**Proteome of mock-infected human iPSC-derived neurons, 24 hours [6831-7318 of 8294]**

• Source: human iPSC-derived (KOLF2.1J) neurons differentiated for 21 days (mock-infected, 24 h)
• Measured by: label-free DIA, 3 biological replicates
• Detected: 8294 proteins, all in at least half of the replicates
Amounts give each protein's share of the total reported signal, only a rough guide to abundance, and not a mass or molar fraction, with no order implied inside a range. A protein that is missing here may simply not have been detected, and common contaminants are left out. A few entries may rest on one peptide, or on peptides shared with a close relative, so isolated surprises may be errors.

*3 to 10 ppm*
{"Gene name": "ADI1", "Organism": "Homo sapiens"}
{"Gene name": "ADPRM", "Organism": "Homo sapiens"}
{"Gene name": "ANXA11", "Organism": "Homo sapiens"}
{"Gene name": "ATP6V1E2", "Organism": "Homo sapiens"}
{"Gene name": "BEND5", "Organism": "Homo sapiens"}
{"Gene name": "BID", "Organism": "Homo sapiens"}
{"Gene name": "BIVM", "Organism": "Homo sapiens"}
{"Gene name": "BTBD1/BTBD2", "Organism": "Homo sapiens"}
{"Gene name": "BUB1", "Organism": "Homo sapiens"}
{"Gene name": "CACNB4", "Organism": "Homo sapiens"}
{"Gene name": "CASD1", "Organism": "Homo sapiens"}
{"Gene name": "CCNE1", "Organism": "Homo sapiens"}
{"Gene name": "CDK14", "Organism": "Homo sapiens"}
{"Gene name": "CENPB", "Organism": "Homo sapiens"}
{"Gene name": "CERK", "Organism": "Homo sapiens"}
{"Gene name": "CHD5", "Organism": "Homo sapiens"}
{"Gene name": "CHFR", "Organism": "Homo sapiens"}
{"Gene name": "CNGA3", "Organism": "Homo sapiens"}
{"Gene name": "CRISPLD1", "Organism": "Homo sapiens"}
{"Gene name": "DCAF16", "Organism": "Homo sapiens"}
{"Gene name": "DGCR8", "Organism": "Homo sapiens"}
{"Gene name": "DLGAP3", "Organism": "Homo sapiens"}
{"Gene name": "DNTTIP1", "Organism": "Homo sapiens"}
{"Gene name": "DROSHA", "Organism": "Homo sapiens"}
{"Gene name": "DSG2", "Organism": "Homo sapiens"}
{"Gene name": "EFNA5", "Organism": "Homo sapiens"}
{"Gene name": "FANCD2", "Organism": "Homo sapiens"}
{"Gene name": "GDF11", "Organism": "Homo sapiens"}
{"Gene name": "GID8", "Organism": "Homo sapiens"}
{"Gene name": "GTDC1", "Organism": "Homo sapiens"}
{"Gene name": "INO80C", "Organism": "Homo sapiens"}
{"Gene name": "IQSEC2", "Organism": "Homo sapiens"}
{"Gene name": "KCND1", "Organism": "Homo sapiens"}
{"Gene name": "KCTD15", "Organism": "Homo sapiens"}
{"Gene name": "KIF22", "Organism": "Homo sapiens"}
{"Gene name": "KLHDC10", "Organism": "Homo sapiens"}
{"Gene name": "KLHL20", "Organism": "Homo sapiens"}
{"Gene name": "LHX5/LHX1", "Organism": "Homo sapiens"}
{"Gene name": "LRRN3", "Organism": "Homo sapiens"}
{"Gene name": "LYPD1", "Organism": "Homo sapiens"}
{"Gene name": "MCEE", "Organism": "Homo sapiens"}
{"Gene name": "MTCL1", "Organism": "Homo sapiens"}
{"Gene name": "MTFMT", "Organism": "Homo sapiens"}
{"Gene name": "MTM1", "Organism": "Homo sapiens"}
{"Gene name": "MVB12A", "Organism": "Homo sapiens"}
{"Gene name": "MYO1D/MYO1G", "Organism": "Homo sapiens"}
{"Gene name": "MYO7B/MYO7A", "Organism": "Homo sapiens"}
{"Gene name": "NARF", "Organism": "Homo sapiens"}
{"Gene name": "NOM1", "Organism": "Homo sapiens"}
{"Gene name": "NR2C2AP", "Organism": "Homo sapiens"}
{"Gene name": "NUAK1", "Organism": "Homo sapiens"}
{"Gene name": "NUS1", "Organism": "Homo sapiens"}
{"Gene name": "NXPH4", "Organism": "Homo sapiens"}
{"Gene name": "ORF2", "Organism": "Varicella-zoster virus"}
{"Gene name": "ORMDL2", "Organism": "Homo sapiens"}
{"Gene name": "PAFAH2", "Organism": "Homo sapiens"}
{"Gene name": "PCDHAC2", "Organism": "Homo sapiens"}
{"Gene name": "PCDHB11", "Organism": "Homo sapiens"}
{"Gene name": "PCNX3", "Organism": "Homo sapiens"}
{"Gene name": "PET100", "Organism": "Homo sapiens"}
{"Gene name": "PIGX", "Organism": "Homo sapiens"}
{"Gene name": "PM20D2", "Organism": "Homo sapiens"}
{"Gene name": "PNKD", "Organism": "Homo sapiens"}
{"Gene name": "POLR2D", "Organism": "Homo sapiens"}
{"Gene name": "POT1", "Organism": "Homo sapiens"}
{"Gene name": "PTPN3", "Organism": "Homo sapiens"}
{"Gene name": "PTPRK/PTPRM", "Organism": "Homo sapiens"}
{"Gene name": "R3HDM1", "Organism": "Homo sapiens"}
{"Gene name": "RAD1", "Organism": "Homo sapiens"}
{"Gene name": "RCBTB1", "Organism": "Homo sapiens"}
{"Gene name": "RFX1", "Organism": "Homo sapiens"}
{"Gene name": "RGP1", "Organism": "Homo sapiens"}
{"Gene name": "RGS19", "Organism": "Homo sapiens"}
{"Gene name": "RIF1", "Organism": "Homo sapiens"}
{"Gene name": "RIT1", "Organism": "Homo sapiens"}
{"Gene name": "SEMA6C", "Organism": "Homo sapiens"}
{"Gene name": "SIAH1", "Organism": "Homo sapiens"}
{"Gene name": "SLC25A21", "Organism": "Homo sapiens"}
{"Gene name": "SLC43A2", "Organism": "Homo sapiens"}
{"Gene name": "SLC4A3", "Organism": "Homo sapiens"}
{"Gene name": "SLCO3A1", "Organism": "Homo sapiens"}
{"Gene name": "SMIM11", "Organism": "Homo sapiens"}
{"Gene name": "SPATA33", "Organism": "Homo sapiens"}
{"Gene name": "SPOUT1", "Organism": "Homo sapiens"}
{"Gene name": "SRRM4", "Organism": "Homo sapiens"}
{"Gene name": "TMEM74B", "Organism": "Homo sapiens"}
{"Gene name": "TOR3A", "Organism": "Homo sapiens"}
{"Gene name": "TPBG", "Organism": "Homo sapiens"}
{"Gene name": "TRIM25", "Organism": "Homo sapiens"}
{"Gene name": "TTC4", "Organism": "Homo sapiens"}
{"Gene name": "UQCR11", "Organism": "Homo sapiens"}
{"Gene name": "USP30", "Organism": "Homo sapiens"}
{"Gene name": "VASH2", "Organism": "Homo sapiens"}
{"Gene name": "ZFAND6", "Organism": "Homo sapiens"}
{"Gene name": "ZFTA", "Organism": "Homo sapiens"}
{"Gene name": "ZNF358", "Organism": "Homo sapiens"}
{"Gene name": "ZNFX1", "Organism": "Homo sapiens"}
{"Gene name": "ZWILCH", "Organism": "Homo sapiens"}

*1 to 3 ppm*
• A4GALT
• ABCA7
• ABCB9
• ABCC5
• ABHD14A
• ADAM12
• ADCY1
• ALKBH1
• ALKBH2
• ALPL
• AMBRA1
• AMIGO3
• AMOTL2
• ANKRD27
• ANKRD46
• APBB3
• ARHGEF10
• ARID4B/ARID4A
• ARMCX5
• ARNT2
• ARRDC1
• ASB1
• ASNSD1
• ATR
• AZI2
• B3GALT1
• B4GALT1
• B4GALT4
• BAP1
• BARGIN/SH3BP1
• BAZ1A
• BCAN
• BEND4
• BIN3
• BLTP2
• BRD7
• BRD8
• BRINP1
• BTBD10
• BTBD9
• BTRC
• C15orf40
• C19orf53
• C3orf33
• C6orf120
• CABIN1
• CACUL1
• CARD8
• CBLN2
• CCDC136
• CCDC186
• CCDC28B
• CCDC97
• CCNL2
• CCNT1/CCNT2
• CDH18
• CENPC
• CEP152
• CEP85
• CHAC2
• CHIC2
• CHRNB3
• CIC
• CIP2A
• CIZ1
• CKM
• CLASRP
• CLIP4
• CLK2
• COA6
• COL18A1
• COLGALT2
• COP1
• COQ10B
• CRTC3
• CWC25
• CYP46A1
• DACH2
• DCAF6
• DDX31
• DDX59
• DET1
• DGKD
• DIPK2A
• DNAAF2
• DNAJB7
• DNAJC27
• DNAJC28
• DRAXIN
• DSP
• DTWD2
• DYNC2LI1
• EDRF1
• ELOVL1
• ELP4
• ELP5
• ENC1
• EPHA2
• EPHA7
• EPHA8
• ERBIN
• ESS2
• FABP7
• FAIM2
• FAM131B
• FAM135A
• FAM185A
• FAM193A
• FAM20C
• FAM219A
• FAM3A
• FAM78B
• FBLIM1
• FBXW5
• FGFR1/FGFR3/FGFR4/…
• FHIP2B
• GALR1
• GAS2L3
• GAS6
• GATC
• GCC1
• GCC2
• GJC1
• GKAP1
• GLRA2
• GMPR
• GOLGA5
• GORAB
• GPALPP1
• GPC4
• GPRIN2
• GSTT1
• GTF3C6
• GXYLT1
• H2AX
• HACL1
• HAUS3
• HPS3
• HS3ST1
• HS6ST2
• HTATIP2
• IFNGR1
• IFRD1
• IFT172
• IFT52
• IFT74
• IFT80
• IKBIP
• IMMP2L
• ING2
• INO80
• ITPR2
• JADE3
• JAK1
• JAK2
• JTB
• KAT6A
• KATNBL1
• KCNAB1
• KCNH7
• KDM2A
• KDM3A
• KDM8
• KIF7
• KLHL12
• KLHL8
• KMT2A
• KNTC1
• KPTN
• KRI1
• LARP1B
• LIX1L
• LLGL2
• LOXL1
• LSM11
• LTV1
• LYRM2
• LZTS3
• MAF1
• MAP3K13
• MAP4K2
• MATCAP1
• MBIP
• MCRS1
• MEF2A/MEF2D/MEF2C
• MNAT1
• MPHOSPH6
• MRPL42
• MSANTD4
• MSL3/MSL3B
• MTERF2
• MTMR8
• NAA38
• NAAA
• NCOA6
• NDST3
• NFAT5
• NFRKB
• NFYA
• NGDN
• NHERF1
• NRG1
• NRN1
• NSD1
• NUP42
• NYNRIN
• ODF2
• ORMDL1
• OTUD7A
• OTX1/OTX2
• PALS1
• PAPOLG
• PARD6A
• PAXIP1
• PBK
• PBXIP1
• PCDHB10
• PCDHB15
• PCGF2
• PCMTD2
• PCNT
• PDE5A
• PDSS2
• PEX10
• PEX19
• PHF12
• PHOSPHO2
• PIGH
• PIGL
• PLEKHF1
• PLEKHG5
• PLPP7
• PNISR
• PNMA1
• PNMA2
• PNMA3
• POLR2J
• PPARD
• PPDPF
• PPEF1
• PPP1R13B
• PPP2R3B
• PPP4R4
• PRADC1
• PRDM10
• PRDM11
• PRDM2
• PRKD1
• PRKRIP1
• PRMT9
• PSEN1
• PTAR1
• PTPRZ1
• PXMP2
• PYGL
• Q6ZSR9, Uncharacterized protein FLJ45252
• RAB3IL1
• RAB43
• RCBTB2
• RECQL5
• REL
• RELL2
• RFX5
• RGS6
• RIOK2
• RND2
• RNF139
• RNF145
• RPAP2
• RPF1
• RSBN1L
• RSRC1
• RTN4R
• S100A11
• SCG5
• SCRT2
• SDC2
• SDF4
• SECISBP2L
• SELENOS
• SEMA3F
• SEMA4A
• SEMA6B
• SFRP1
• SH3BP2
• SH3RF3
• SLAIN1
• SLC17A7
• SLC19A1
• SLC24A2
• SLC25A42
• SLC29A2
• SLC30A10
• SLC30A5
• SLC35C2
• SLC36A4
• SLC39A14
• SLC45A4
• SLC9A9
• SMPD2
• SNAPC2
• SNRNP35
• SNTA1
• SNX16
• SNX25
• SPATA2
• SPIRE2
• SPRYD3
• SS18L1
• ST3GAL1
• ST3GAL5
• ST6GAL1
• STK26
• STOX2
• STX4
• SUCO
• SYPL1
• TAF1B
• TAF2
• TAF5
• TAF7
• TATDN2
• TCEAL3
• TCEAL4
• THTPA
• TIGD1
• TIGD2
• TLNRD1
• TMBIM6
• TMEM101
• TMEM135
• TMEM268
• TMEM44
• TMEM47
• TMEM50B
• TMF1
• TNIP1
• TNR
• TNRC6C
• TOMM5
• TRAF3IP1
• TRAK2
• TRAM1L1
• TRGC2/TRGC1
• TRIM62
• TRIM65
• TRIT1
• TSC22D4
• TSR3
• TSSC4
• TTC3
• TYW1
• UAP1L1
• UBE2S
• UBE3D
• UBN2
• ULK2
• USP16
• UVRAG
• VAMP1
• VANGL1
• VAV1
• VEZF1
• VPS37B
• VWA5B2
• WDR25
• WIPI1
• WRAP73
• YBX2
• YOD1
• ZC3H6
• ZCRB1
• ZDHHC7
• ZDHHC9
• ZFC3H1
• ZNF292
• ZNF362
• ZNF423
• ZNF451
• ZNF536
• ZNF592
• ZNF608
• ZNF644
• ZNF728/ZNF208/ZNF676/…
• ZNF737
• ZNF791
• ZNF8
• ZNF830
• ZNF845/ZNF729/ZNF91/…
• ZNHIT2